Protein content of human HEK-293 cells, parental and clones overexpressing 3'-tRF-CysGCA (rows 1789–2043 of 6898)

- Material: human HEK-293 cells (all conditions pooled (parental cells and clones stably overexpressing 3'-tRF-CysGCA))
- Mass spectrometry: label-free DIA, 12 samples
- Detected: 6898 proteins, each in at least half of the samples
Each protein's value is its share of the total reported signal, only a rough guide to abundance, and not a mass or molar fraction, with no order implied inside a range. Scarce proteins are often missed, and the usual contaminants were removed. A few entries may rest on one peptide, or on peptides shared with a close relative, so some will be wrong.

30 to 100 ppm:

| symbol | protein |
| --- | --- |
| AASS | Alpha-aminoadipic semialdehyde synthase, mitochondrial |
| ABRACL | Costars family protein ABRACL |
| ACOT9 | Acyl-coenzyme A thioesterase 9, mitochondrial |
| ACP1 | Low molecular weight phosphotyrosine protein phosphatase |
| ADD1 | Alpha-adducin |
| ADNP | Activity-dependent neuroprotector homeobox protein |
| AFG3L2 | Mitochondrial inner membrane m-AAA protease component AFG3L2 |
| AGO2 | Protein argonaute-2 |
| AK3 | GTP:AMP phosphotransferase AK3, mitochondrial |
| ALDH16A1 | Aldehyde dehydrogenase family 16 member A1 |
| ALG2 | Alpha-1,3/1,6-mannosyltransferase ALG2 |
| ANKFY1 | Rabankyrin-5 |
| AP3S1 | AP-3 complex subunit sigma-1 |
| APBB1 | Amyloid beta precursor protein binding family B member 1 |
| APOO | MICOS complex subunit MIC26 |
| ARFIP1 | Arfaptin-1 |
| ARHGEF1 | Rho guanine nucleotide exchange factor 1 |
| ATE1 | Arginyl-tRNA--protein transferase 1 |
| ATP2B4/ATP2B1 | Plasma membrane calcium-transporting ATPase 4 |
| ATP6V1B1 | V-type proton ATPase subunit B, kidney isoform |
| ATP6V1H | V-type proton ATPase subunit H |
| BAZ1A | Bromodomain adjacent to zinc finger domain protein 1A |
| BAZ2A | Bromodomain adjacent to zinc finger domain protein 2A |
| BRAT1 | Integrator complex assembly factor BRAT1 |
| CAPN1 | Calpain-1 catalytic subunit |
| CARS1 | Cysteine--tRNA ligase, cytoplasmic |
| CBR3 | Carbonyl reductase [NADPH] 3 |
| CBS | Cystathionine beta-synthase |
| CC2D1A | Coiled-coil and C2 domain-containing protein 1A |
| CCDC47 | PAT complex subunit CCDC47 |
| CDCA3 | Cell division cycle-associated protein 3 |
| CDK13/CDK12 | Cyclin-dependent kinase 13 |
| CDK2 | Cyclin-dependent kinase 2 |
| CDK5 | Cyclin-dependent kinase 5 |
| CDK9 | Cyclin-dependent kinase 9 |
| CELF1/CELF2 | CUGBP Elav-like family member 1 |
| CHID1 | Chitinase domain-containing protein 1 |
| CHORDC1 | Cysteine and histidine-rich domain-containing protein 1 |
| CLINT1 | Clathrin interactor 1 |
| CLPX | ATP-dependent clpX-like chaperone, mitochondrial |
| CNBP | CCHC-type zinc finger nucleic acid binding protein |
| CNOT8 | CCR4-NOT transcription complex subunit 8 |
| CNP | 2',3'-cyclic-nucleotide 3'-phosphodiesterase |
| COLGALT1 | Procollagen galactosyltransferase 1 |
| COPS6 | COP9 signalosome complex subunit 6 |
| CRTAP | Cartilage-associated protein |
| CSNK1E/CSNK1D | Casein kinase I isoform epsilon |
| CSNK2A2 | Casein kinase II subunit alpha' |
| CSTF1 | Cleavage stimulation factor subunit 1 |
| CSTF2 | Cleavage stimulation factor subunit 2 |
| CXADR | Coxsackievirus and adenovirus receptor |
| CYB5A | Cytochrome b5 |
| CYFIP1 | Cytoplasmic FMR1-interacting protein 1 |
| CYP51A1 | Lanosterol 14-alpha demethylase |
| DNAJC19 | Mitochondrial import inner membrane translocase subunit TIM14 |
| DPP3 | Dipeptidyl peptidase 3 |
| DPYSL3 | Dihydropyrimidinase-related protein 3 |
| DSP | Desmoplakin |
| ECHDC1 | Ethylmalonyl-CoA decarboxylase |
| EIF2B1 | Translation initiation factor eIF2B subunit alpha |
| EIF2B2 | Translation initiation factor eIF2B subunit beta |
| EIF2B3 | Translation initiation factor eIF2B subunit gamma |
| EIF2B5 | Translation initiation factor eIF2B subunit epsilon |
| EIF4A2 | Eukaryotic initiation factor 4A-II |
| ELOVL5 | Very long chain fatty acid elongase 5 |
| EMC3 | ER membrane protein complex subunit 3 |
| ENSA | Alpha-endosulfine |
| EPB41 | Protein 4.1 |
| EPHX1 | Epoxide hydrolase 1 |
| ERCC2 | General transcription and DNA repair factor IIH helicase subunit XPD |
| ERO1B/ERO1A | ERO1-like protein beta |
| F11R | Junctional adhesion molecule A |
| FAM162A | Protein FAM162A |
| FAM98A | Protein FAM98A |
| FBXO22 | F-box only protein 22 |
| FECH | Ferrochelatase, mitochondrial |
| FUBP3 | Far upstream element-binding protein 3 |
| FUCA1 | Tissue alpha-L-fucosidase |
| GAA | Lysosomal alpha-glucosidase |
| GABPA | GA-binding protein alpha chain |
| GATAD2A | Transcriptional repressor p66-alpha |
| GET4 | Golgi to ER traffic protein 4 homolog |
| GIT1 | ARF GTPase-activating protein GIT1 |
| GK/GK3 | Glycerol kinase |
| GSTA4 | Glutathione S-transferase A4 |
| GSTT2/GSTT2B | Glutathione S-transferase theta-2 |
| HADH | Hydroxyacyl-coenzyme A dehydrogenase, mitochondrial |
| HBS1L | HBS1-like protein |
| HEBP2 | Heme-binding protein 2 |
| HECTD1 | E3 ubiquitin-protein ligase HECTD1 |
| HIBADH | 3-hydroxyisobutyrate dehydrogenase, mitochondrial |
| HINT3 | Adenosine 5'-monophosphoramidase HINT3 |
| HNRNPLL | Heterogeneous nuclear ribonucleoprotein L-like |
| HTATSF1 | 17S U2 SnRNP complex component HTATSF1 |
| IDH1 | Isocitrate dehydrogenase [NADP] cytoplasmic |
| ILKAP | Integrin-linked kinase-associated serine/threonine phosphatase 2C |
| IPO11 | Importin-11 |
| IRS4 | Insulin receptor substrate 4 |
| IVD | Isovaleryl-CoA dehydrogenase, mitochondrial |
| IWS1 | Protein IWS1 homolog |
| JMJD6 | Bifunctional arginine demethylase and lysyl-hydroxylase JMJD6 |
| JPT1 | Jupiter microtubule associated homolog 1 |
| KIF11 | Kinesin-like protein KIF11 |
| LRRC40 | Leucine-rich repeat-containing protein 40 |
| MACF1 | Microtubule-actin cross-linking factor 1, isoforms 1/2/3/4/5 |
| MAD2L1 | Mitotic spindle assembly checkpoint protein MAD2A |
| MAN2B1 | Lysosomal alpha-mannosidase |
| MAPKAPK2 | MAP kinase-activated protein kinase 2 |
| MARK2/MARK3/MARK1 | Serine/threonine-protein kinase MARK2 |
| MCMBP | Mini-chromosome maintenance complex-binding protein |
| MCU | Calcium uniporter protein, mitochondrial |
| MGST3 | Glutathione S-transferase 3, mitochondrial |
| MIEN1 | Migration and invasion enhancer 1 |
| MMUT | Methylmalonyl-CoA mutase, mitochondrial |
| MORF4L1 | Mortality factor 4-like protein 1 |
| MPC2 | Mitochondrial pyruvate carrier 2 |
| MPHOSPH10 | U3 small nucleolar ribonucleoprotein protein MPP10 |
| MRE11 | Double-strand break repair protein MRE11 |
| MRPL11 | Large ribosomal subunit protein uL11m |
| MRPL17 | Large ribosomal subunit protein bL17m |
| MRPL38 | Large ribosomal subunit protein mL38 |
| MRPL45 | Large ribosomal subunit protein mL45 |
| MRPS18A | Large ribosomal subunit protein mL66 |
| MT-ND3 | NADH-ubiquinone oxidoreductase chain 3 |
| MTA3/MTA1 | Metastasis-associated protein MTA3 |
| MTMR1 | Phosphatidylinositol-3-phosphate phosphatase MTMR1 |
| MYCBP | c-Myc-binding protein |
| MYO1C | Unconventional myosin-Ic |
| NAA25 | N-alpha-acetyltransferase 25, NatB auxiliary subunit |
| NCAPG | Condensin complex subunit 3 |
| NDUFB1 | NADH dehydrogenase [ubiquinone] 1 beta subcomplex subunit 1 |
| NDUFB3 | NADH dehydrogenase [ubiquinone] 1 beta subcomplex subunit 3 |
| NDUFB5 | NADH dehydrogenase [ubiquinone] 1 beta subcomplex subunit 5, mitochondrial |
| NDUFS8 | NADH dehydrogenase [ubiquinone] iron-sulfur protein 8, mitochondrial |
| NEB | Nebulin |
| NHERF1 | Na(+)/H(+) exchange regulatory cofactor NHE-RF1 |
| NME3 | Nucleoside diphosphate kinase 3 |
| NOL6 | Nucleolar protein 6 |
| NOP10 | H/ACA ribonucleoprotein complex subunit 3 |
| NOP56 | Nucleolar protein 56 |
| NUDCD1 | NudC domain-containing protein 1 |
| NUF2 | Kinetochore protein Nuf2 |
| NUP133 | Nuclear pore complex protein Nup133 |
| NUP155 | Nuclear pore complex protein Nup155 |
| NUP54 | Nucleoporin p54 |
| OCIAD2 | OCIA domain-containing protein 2 |
| PAF1 | RNA polymerase II-associated factor 1 homolog |
| PAK1/PAK2/PAK3 | Serine/threonine-protein kinase PAK 1 |
| PAK2 | Serine/threonine-protein kinase PAK 2 |
| PALM | Paralemmin-1 |
| PAPOLA | Poly(A) polymerase alpha |
| PDCD11 | Protein RRP5 homolog |
| PDCD4 | Programmed cell death protein 4 |
| PDCL3 | Phosducin-like protein 3 |
| PEX5 | Peroxisomal targeting signal 1 receptor |
| PIGS | GPI-anchor transamidase component PIGS |
| PLBD2 | Putative phospholipase B-like 2 |
| PLIN3 | Perilipin-3 |
| PMPCA | Mitochondrial-processing peptidase subunit alpha |
| POGZ | Pogo transposable element with ZNF domain |
| POLR2A | DNA-directed RNA polymerase II subunit RPB1 |
| POLR2B | DNA-directed RNA polymerase II subunit RPB2 |
| PPID | Peptidyl-prolyl cis-trans isomerase D |
| PPIG | Peptidyl-prolyl cis-trans isomerase G |
| PPME1 | Protein phosphatase methylesterase 1 |
| PPP1R18 | Phostensin |
| PPP4R1 | Serine/threonine-protein phosphatase 4 regulatory subunit 1 |
| PRC1 | Protein regulator of cytokinesis 1 |
| PRCP | Lysosomal Pro-X carboxypeptidase |
| PRKACB/PRKACA | cAMP-dependent protein kinase catalytic subunit beta |
| PRPF38B | Pre-mRNA-splicing factor 38B |
| PRPSAP1/PRPSAP2 | Phosphoribosyl pyrophosphate synthase-associated protein 1 |
| PRRC2A | Protein PRRC2A |
| PSMF1 | Proteasome inhibitor PI31 subunit |
| PTK7 | Inactive tyrosine-protein kinase 7 |
| PTPN23 | Tyrosine-protein phosphatase non-receptor type 23 |
| PWP1 | Periodic tryptophan protein 1 homolog |
| RAB22A/RAB31 | Ras-related protein Rab-22A |
| RAB31 | Ras-related protein Rab-31 |
| RABL6 | Rab-like protein 6 |
| RBFOX2 | RNA binding protein fox-1 homolog 2 |
| RETREG3 | Reticulophagy regulator 3 |
| RFC3 | Replication factor C subunit 3 |
| RGPD3/RGPD8/RGPD4/… | RanBP2-like and GRIP domain-containing protein 3 |
| RNGTT | mRNA-capping enzyme |
| RPGR | X-linked retinitis pigmentosa GTPase regulator |
| RPL37A/RPL37AP8 | Large ribosomal subunit protein eL43 |
| RPP30 | Ribonuclease P protein subunit p30 |
| RPS27L | Ribosomal protein eS27-like |
| RPS28 | Small ribosomal subunit protein eS28 |
| RPS6KA3 | Ribosomal protein S6 kinase alpha-3 |
| RPS6KB1 | Ribosomal protein S6 kinase beta-1 |
| RTF2 | Replication termination factor 2 |
| SART1 | U4/U6.U5 tri-snRNP-associated protein 1 |
| SCAF11 | Protein SCAF11 |
| SCO1 | Protein SCO1 homolog, mitochondrial |
| SEC61A1 | Protein transport protein Sec61 subunit alpha isoform 1 |
| SETD3 | Actin-histidine N-methyltransferase |
| SFXN2 | Sideroflexin-2 |
| SGTB | Small glutamine-rich tetratricopeptide repeat-containing protein beta |
| SLC25A10 | Mitochondrial dicarboxylate carrier |
| SLC25A4 | ADP/ATP translocase 1 |
| SLC30A7 | Zinc transporter 7 |
| SMAP1 | Stromal membrane-associated protein 1 |
| SMARCE1 | SWI/SNF-related matrix-associated actin-dependent regulator of chromatin subfamily E member 1 |
| SMC6 | Structural maintenance of chromosomes protein 6 |
| SNRPC | U1 small nuclear ribonucleoprotein C |
| SNX5 | Sorting nexin-5 |
| SNX6 | Sorting nexin-6 |
| SPR | Sepiapterin reductase |
| SRP9 | Signal recognition particle 9 kDa protein |
| SRPK1/SRPK2 | SRSF protein kinase 1 |
| SRSF10 | Serine/arginine-rich splicing factor 10 |
| STARD7 | StAR-related lipid transfer protein 7, mitochondrial |
| STK24/STK26 | Serine/threonine-protein kinase 24 |
| STT3B | Dolichyl-diphosphooligosaccharide--protein glycosyltransferase subunit STT3B |
| STX17 | Syntaxin-17 |
| SYPL1 | Synaptophysin-like protein 1 |
| TES | Testin |
| THOC2 | THO complex subunit 2 |
| THUMPD1 | THUMP domain-containing protein 1 |
| TLE1/TLE4/TLE2/… | Transducin-like enhancer protein 1 |
| TLE3 | Transducin-like enhancer protein 3 |
| TMED4 | Transmembrane emp24 domain-containing protein 4 |
| TMEM33 | Transmembrane protein 33 |
| TNPO3 | Transportin-3 |
| TOMM34 | Mitochondrial import receptor subunit TOM34 |
| TONSL | Tonsoku-like protein |
| TOR1AIP1 | Torsin-1A-interacting protein 1 |
| TRAPPC3 | Trafficking protein particle complex subunit 3 |
| TRAPPC8 | Trafficking protein particle complex subunit 8 |
| TSN | Translin |
| TTC1 | Tetratricopeptide repeat protein 1 |
| TTC5 | Tetratricopeptide repeat protein 5 |
| UAP1 | UDP-N-acetylhexosamine pyrophosphorylase |
| UBA3 | NEDD8-activating enzyme E1 catalytic subunit |
| UBA6 | Ubiquitin-like modifier-activating enzyme 6 |
| UBE2T | Ubiquitin-conjugating enzyme E2 T |
| UCHL5 | Ubiquitin carboxyl-terminal hydrolase isozyme L5 |
| UGDH | UDP-glucose 6-dehydrogenase |
| USP10 | Ubiquitin carboxyl-terminal hydrolase 10 |
| UTP14A | U3 small nucleolar RNA-associated protein 14 homolog A |
| UTP4 | U3 small nucleolar RNA-associated protein 4 homolog |
| VAPB | Vesicle-associated membrane protein-associated protein B/C |
| VKORC1 | Vitamin K epoxide reductase complex subunit 1 |
| VPS13A | Intermembrane lipid transfer protein VPS13A |
| VPS45 | Vacuolar protein sorting-associated protein 45 |
| VPS4B | Vacuolar protein sorting-associated protein 4B |
| VTI1A | Vesicle transport through interaction with t-SNAREs homolog 1A |
| WBP11 | WW domain-binding protein 11 |
| WDHD1 | WD repeat and HMG-box DNA-binding protein 1 |
| XPNPEP1 | Xaa-Pro aminopeptidase 1 |
| ZC3H11A/ZC3H11B | Zinc finger CCCH domain-containing protein 11A |
| ZC3H14 | Zinc finger CCCH domain-containing protein 14 |
| ZYX | Zyxin |